## Mus musculus Pfn2 (Profilin-2) (entries 1 to 163 of 326)

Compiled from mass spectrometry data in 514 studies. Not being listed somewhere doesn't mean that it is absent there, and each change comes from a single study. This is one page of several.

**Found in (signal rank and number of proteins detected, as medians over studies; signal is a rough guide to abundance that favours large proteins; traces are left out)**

- midbrain | no. 32 of 5100 (1 study)
- inhibitory forebrain neurons | no. 43 of 3800 (1 study)
- frontal cortex | no. 87 of 4200 (3 studies, 76 to 180)
- hippocampal neurons | no. 130 of 7300 (2 studies, 43 to 210)
- brainstem | no. 110 of 5000 (2 studies, 69 to 150)
- primary neurons | no. 200 of 9200 (1 study)
- olfactory bulb | no. 130 of 3600 (3 studies, 88 to 260)
- forebrain excitatory neurons | no. 150 of 4700 (1 study)
- corpus callosum | no. 180 of 5100 (2 studies, 120 to 250)
- dorsal root ganglion | no. 260 of 7900 (3 studies, 230 to 880)
- cortical cultures (Mus musculus with Human alphaherpesvirus 1) | no. 210 of 4100 (1 study)
- cerebellum | no. 210 of 3600 (11 studies, middle half 150 to 500)
- sciatic nerve | no. 280 of 6400 (5 studies, 170 to 550)
- spinal cord | no. 220 of 3300 (6 studies, 72 to 570)
- cortical cultures | no. 260 of 4200 (1 study)
- cortex | no. 200 of 2500 (5 studies, 93 to 720)
- astrocytes | no. 360 of 6800 (2 studies, 200 to 530)
- podocytes | no. 390 of 7400 (1 study)
- striatum | no. 310 of 4700 (11 studies, middle half 180 to 450)
- dentate gyrus | no. 290 of 3800 (2 studies, 110 to 470)
- cortical neurons | no. 330 of 4900 (9 studies, middle half 200 to 1100)
- cultured hippocampal neurons | no. 320 of 4400 (1 study)
- hippocampus | no. 310 of 3900 (45 studies, middle half 170 to 470)
- motor cortex | no. 220 of 2100 (1 study)
- hypothalamus | no. 320 of 3900 (9 studies, middle half 180 to 380)
- hippocampal CA pyramidal cell layer | no. 320 of 3800 (1 study)
- cortico-hippocampal neurons | no. 330 of 3800 (1 study)
- cerebral cortex | no. 370 of 4500 (15 studies, middle half 260 to 650)
- thalamus | no. 400 of 5200 (2 studies, 320 to 490)
- oocytes and preimplantation embryos | no. 310 of 2600 (1 study)
- brain | no. 400 of 4400 (46 studies, middle half 160 to 600)
- suprachiasmatic nucleus | no. 240 of 1500 (1 study)
- muscle-tendon junction | no. 360 of 3400 (1 study)
- retina | no. 430 of 4400 (13 studies, middle half 270 to 530)
- skeletal muscle | no. 370 of 3200 (16 studies, middle half 320 to 650)
- nucleus accumbens | no. 270 of 1700 (4 studies, 200 to 430)
- extensor digitorum longus muscle | no. 390 of 3400 (2 studies, 320 to 450)
- gastrocnemius muscle | no. 350 of 2700 (7 studies, 240 to 540)
- rectus femoris muscle | no. 360 of 2700 (1 study)
- cortical projection neurons | no. 270 of 1400 (1 study)
- somatosensory cortex | no. 120 of 250 (1 study)
- medial forebrain bundle | no. 280 of 1500 (1 study)
- late 2-cell embryo | no. 550 of 5200 (2 studies, 540 to 550)
- caudate putamen | no. 300 of 1500 (1 study)
- embryonic cerebral cortex | no. 600 of 6200 (2 studies, 460 to 750)
- ventral tegmental area | no. 440 of 3200 (1 study)
- ventral mesencephalon | no. 300 of 1500 (1 study)
- germinal vesicle oocytes | no. 480 of 3800 (2 studies, 390 to 580)
- soleus muscle | no. 470 of 3500 (8 studies, middle half 420 to 680)
- late 1-cell embryo | no. 580 of 5200 (2 studies)
- peripheral nerve | no. 440 of 2900 (1 study)
- dentate gyrus granule cell layer | no. 500 of 3700 (1 study)
- prefrontal cortex | no. 660 of 5600 (4 studies, 510 to 1100)
- calvarial osteoblasts | no. 610 of 4800 (1 study)
- cancer-associated fibroblasts | no. 680 of 5500 (1 study)
- oocytes | no. 480 of 2800 (6 studies, 350 to 2800)
- medial prefrontal cortex | no. 460 of 2400 (1 study)
- cortical GFP-negative cells | no. 620 of 3900 (2 studies, 460 to 790)
- neural retina | no. 800 of 6200 (2 studies, 320 to 1300)
- round spermatids | no. 790 of 6100 (2 studies, 470 to 1100)
- cortical neurons (Mus musculus with West Nile virus) | no. 710 of 4800 (1 study)
- mixed forebrain culture | no. 590 of 3300 (1 study)
- Purkinje cells | no. 540 of 2600 (1 study)
- MII oocytes | no. 760 of 5200 (3 studies, 490 to 970)
- mini-oocytes | no. 830 of 6000 (1 study)
- induced regulatory T cells | no. 660 of 3800 (1 study)
- tendon | no. 650 of 3600 (1 study)
- tibialis anterior muscle | no. 510 of 1900 (4 studies, 450 to 670)
- morula | no. 580 of 2400 (4 studies, 400 to 750)
- hippocampal slice culture | no. 510 of 1800 (1 study)
- flexor digitorum brevis muscle | no. 530 of 1700 (1 study)
- thoracic aorta | no. 1200 of 7900 (1 study)
- 8-cell embryo | no. 580 of 1900 (4 studies, 480 to 1100)
- metaphase II oocytes | no. 540 of 1600 (1 study)
- muscle | no. 800 of 3500 (1 study)
- 4-cell embryo | no. 580 of 1700 (4 studies, 450 to 910)
- hippocampal graft (Homo sapiens with Mus musculus) | no. 1200 of 7600 (1 study)
- large intestine | no. 1200 of 7300 (1 study)
- full-grown oocytes | no. 820 of 3200 (2 studies, 550 to 1100)
- quadriceps muscle | no. 830 of 3100 (3 studies, 340 to 1900)
- nucleus pulposus | no. 980 of 4300 (1 study)
- brain interstitial fluid | no. 340 of 510 (1 study)
- blood plasma | no. 750 of 2400 (1 study)
- spinal cord stem cell cultures | no. 1100 of 4900 (1 study)
- pancreatic epithelial cells | no. 1100 of 5400 (1 study)
- tenocytes | no. 1200 of 6200 (1 study)
- cerebrospinal fluid | no. 670 of 1900 (4 studies, 550 to 760)
- gonadal adipose tissue | no. 1200 of 6400 (1 study)
- lens | no. 870 of 3100 (2 studies, 690 to 1000)
- testis | no. 1200 of 5900 (7 studies, 800 to 1900)
- 2-cell embryo | no. 680 of 1800 (2 studies, 540 to 820)
- brain endothelial cells | no. 1100 of 4900 (4 studies, 470 to 1400)
- triceps brachii muscle | no. 710 of 2000 (1 study)
- kidney tubules | no. 1200 of 6100 (2 studies, 1100 to 1400)
- stomach | no. 1400 of 7700 (3 studies, 1200 to 1500)
- embryo head | no. 1400 of 7400 (1 study)
- cultured microglia | no. 1400 of 7000 (1 study)
- circle of Willis | no. 1000 of 4000 (1 study)
- Neuro-2a cells | no. 1200 of 5200 (4 studies, 650 to 1500)
- skin | no. 1200 of 5100 (2 studies, 1200 to 1300)
- ovary | no. 1500 of 6900 (2 studies, 1000 to 1900)
- embryonic fibroblasts | no. 1400 of 6400 (17 studies, middle half 970 to 1900)
- cochlea | no. 680 of 1500 (1 study)
- subcutaneous white adipose tissue | no. 1400 of 6100 (3 studies, 1300 to 2600)
- forebrain | no. 1200 of 4700 (2 studies, 170 to 2300)
- cardiac outflow tract | no. 1400 of 6200 (1 study)
- lens fiber cells | no. 870 of 2300 (1 study)
- neocortex | no. 1300 of 5100 (1 study)
- GT1-7 cells | no. 1200 of 3700 (1 study)
- thymus | no. 1800 of 7900 (2 studies, 1400 to 2100)
- 1-cell embryo | no. 890 of 2000 (2 studies, 540 to 1200)
- kidney | no. 1500 of 5100 (21 studies, middle half 1100 to 1800)
- Y1 cells | no. 1200 of 3400 (1 study)
- paw skin | no. 1700 of 6900 (2 studies, 1500 to 1900)
- neural stem cells | no. 1300 of 3700 (4 studies, 840 to 1400)
- heart | no. 1400 of 4400 (23 studies, middle half 1100 to 1700)
- pancreatic islets | no. 1600 of 5900 (5 studies, 1200 to 3200)
- neural progenitor cells | no. 1300 of 4000 (2 studies, 700 to 2000)
- aorta | no. 1300 of 4000 (4 studies, 920 to 2000)
- prostate | no. 1200 of 3100 (2 studies, 830 to 1600)
- left ventricle | no. 1600 of 4900 (4 studies, 960 to 1700)
- spermatocytes | no. 2000 of 7000 (1 study)
- skeletal muscle fibers | no. 960 of 1700 (2 studies, 850 to 1100)
- cortical astrocytes | no. 1500 of 3900 (2 studies, 680 to 2300)
- microglia | no. 1800 of 6000 (9 studies, middle half 1600 to 1900)
- visceral adipose tissue | no. 1900 of 6300 (2 studies, 950 to 2900)
- primary myoblasts | no. 1900 of 6000 (1 study)
- cortical thymic epithelial cells | no. 1300 of 2900 (1 study)
- subcutaneous adipose tissue | no. 1900 of 6200 (2 studies, 830 to 3000)
- mIMCD3 cells | no. 1900 of 5400 (1 study)
- lung fibroblasts | no. 2100 of 7100 (1 study)
- right ventricle | no. 1800 of 5000 (2 studies)
- superior mesenteric artery | no. 1300 of 2400 (1 study)
- pericytes | no. 1800 of 5000 (1 study)
- intestinal crypts | no. 1700 of 4100 (1 study)
- pre-B cells | no. 1400 of 3000 (2 studies, 1200 to 1700)
- heart left ventricle | no. 1800 of 4600 (4 studies, 1500 to 2500)
- muscle stem cells | no. 2000 of 5900 (2 studies, 1400 to 2600)
- kidney (Mus musculus with Mouse kidney parvovirus) | no. 1200 of 2100 (1 study)
- retinal progenitor cells | no. 1900 of 4700 (1 study)
- right atrium | no. 2100 of 5500 (1 study)
- kidney glomerulus | no. 2700 of 8800 (1 study)
- diaphragm | no. 2200 of 6100 (1 study)
- granulosa cells | no. 1600 of 3200 (1 study)
- left atrium | no. 2200 of 5500 (1 study)
- lung | no. 2500 of 7000 (9 studies, middle half 2000 to 3200)
- sperm | no. 2000 of 4600 (2 studies, 2000 to 2100)
- aortic root | no. 1500 of 2400 (1 study)
- neuroblastoma tumor | no. 2800 of 8200 (2 studies, 350 to 5200)
- glomerulus | no. 2000 of 4200 (5 studies, 1500 to 2800)
- lung tumor | no. 2100 of 4400 (1 study)
- NIH-3T3 cells | no. 2300 of 4900 (7 studies, 710 to 3100)
- alveolar type 2 cells | no. 2000 of 3700 (1 study)
- back skin | no. 2000 of 3600 (1 study)
- heart infarct border zone | no. 1800 of 2900 (1 study)
- tail tendon | no. 1600 of 2300 (1 study)
- intestine | no. 2900 of 7600 (3 studies, 830 to 4200)
- NSC-34 cells | no. 2700 of 6300 (1 study)
- jejunum | no. 3000 of 7600 (2 studies, 1400 to 4600)
- colon | no. 3000 of 7500 (5 studies, 1200 to 4400)
- glomeruli | no. 3400 of 9700 (1 study)
- spleen | no. 3200 of 8200 (6 studies, 1100 to 5500)
- cardiomyocytes | no. 2700 of 5800 (2 studies, 2300 to 3100)